G3PY12 (Cofilin 1), Gasterosteus aculeatus

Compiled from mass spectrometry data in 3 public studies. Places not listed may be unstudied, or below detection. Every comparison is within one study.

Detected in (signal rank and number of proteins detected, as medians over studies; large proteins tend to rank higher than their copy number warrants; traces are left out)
- gill | no. 89 of 1200 (1 study)
- body cavity fluid | no. 98 of 150 (1 study)
- liver | no. 240 of 710 (1 study)
- body cavity fluid (Gasterosteus aculeatus with Schistocephalus solidus) | no. 120 of 180 (1 study)